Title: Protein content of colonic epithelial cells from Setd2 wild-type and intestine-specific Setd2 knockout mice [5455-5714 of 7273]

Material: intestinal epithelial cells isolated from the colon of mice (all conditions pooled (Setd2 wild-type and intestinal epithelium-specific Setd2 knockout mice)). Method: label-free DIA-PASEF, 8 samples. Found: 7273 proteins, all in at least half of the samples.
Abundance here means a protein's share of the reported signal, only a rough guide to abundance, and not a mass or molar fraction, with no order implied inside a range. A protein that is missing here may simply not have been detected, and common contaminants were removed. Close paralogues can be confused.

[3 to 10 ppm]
• Acacb
• Acyp2
• Adi1
• Afg2b
• Alg13
• Ampd2
• Anapc5
• Antxr2
• Arhgap18
• Arhgap32
• Arl8a
• Armcx3
• Arrdc1
• Ate1
• Atg2b
• Atg9a
• Atp10b
• B3gat3
• Bach1
• Bcar3
• Bltp1
• Brpf1
• Ca8
• Caap1
• Camk2g
• Cap2
• Ccdc68
• Cdk18
• Ces1c
• Champ1
• Cideb
• Cmip
• Cmss1
• Cnksr3
• Cop1
• Cp
• Cyp4v2
• Dcaf11
• Dclk1
• Dda1
• Ddx41
• Ddx52
• Dffa
• Dhx37
• Dhx58
• Dimt1
• Dnajc15
• Dnttip1
• Dph2
• Dtd2
• Eci3
• Efnb2
• Eif4ebp3
• Elp4
• Entpd7
• Entpd8
• Epha1
• Epn3
• Epx
• Eri1
• Fbxo28
• Fbxo3
• Fbxo4
• Fmn1
• Fn3krp
• Focad
• Foxa3
• Fsaf1
• Fto
• Fzd5
• Gc
• Gcc1
• Gdpd3
• Gga3
• Gimap1
• Gmpr2
• Gnl2
• Gpatch8
• Gpr39
• Gtf2h1
• Gtpbp3
• Gulp1
• H2-Aa
• Hacl1
• Hgh1
• Hmox1
• Hopx
• Hpse
• Hrh1
• Ido1
• Ighv9-3
• Igkv5-48
• Ikbkb
• Ikbkg
• Inf2
• Ing5
• Ints15
• Irag2
• Itih4
• Jak2
• Jmjd8
• Kalrn
• Kcnn4
• Kctd14
• Kdm3a
• Kdm5a
• Kiaa0513
• Kif1b
• Kmt2b
• Kmt5a
• Lama3
• Lamb1
• Ldb3
• Letmd1
• Lgals12
• Lims2
• Lmod1
• Lrch3
• Lrrc8d
• Lyrm7
• Lztfl1
• Mad2l1bp
• Marchf6
• Marveld2
• Maz
• Mctp2
• Med18
• Mindy3
• Mlph
• Mmp7
• Mpo
• Mpv17
• Mrm2
• Mtfmt
• Mtmr12
• Naa20
• Naip2
• Ncf2
• Nck1
• Nde1
• Nek3
• Nfix
• Nipal1
• Nlrc4
• Nme4
• Nr2f2
• Nudt13
• Orai1
• Orc1
• Osbpl11
• Osbpl5
• Pank1
• Pank3
• Pbx1
• Pdcd2
• Pggt1b
• Pgm5
• Pigq
• Pigw
• Plg
• Polr1b
• Polr1e
• Polr1f
• Ppp1r12b
• Ppp3cb
• Prkdc
• Ptpn12
• Pusl1
• Pyurf
• Rbm15b
• Rbp4
• Rbpms
• Rdx
• Retreg2
• Rexo4
• Rft1
• Rgs10
• Riok3
• Rmc1
• Rmnd1
• Rnf113a2
• Rpp38
• Rpusd4
• Rsbn1
• Rsrc1
• Rsrc2
• Rxra
• Rybp
• S100g
• Sfswap
• Sh3tc1
• Sh3yl1
• Slc15a4
• Slc23a2
• Slc25a32
• Slc25a34
• Slc30a9
• Slc35b1
• Slc35e2a
• Smarca2
• Smc5
• Sms
• Sntb2
• Sowahc
• Sparc
• Spg21
• Spta1
• Sptbn2
• St3gal3
• Stk3
• Stxbp1
• Sugct
• Supt3
• Tacc2
• Tatdn1
• Tbc1d5
• Tcf7l2
• Tdrd7
• Terf1
• Tfcp2l1
• Tgtp2/Tgtp1
• Tlcd4
• Tmem171
• Tmem176b
• Tmem35b
• Tnfrsf14
• Tnk1
• Tp53rkb
• Tppp3
• Tprkb
• Trim12c
• Trim32
• Trim41
• Trip13
• Trmt6
• Ttc17
• Ttc27
• Ube2f
• Ube2o
• Ubr3
• Upf2
• Urb2
• Usp16
• Vangl1
• Vnn1
• Vps72
• Vtn
• Wdr37
• Wwox
• Xpo4
• Yif1b
• Ythdc2
• Zfand2b
• Zftraf1
• Zfyve1
• Zfyve27
• Zkscan1
• Znf219
• Znf592
• Znf830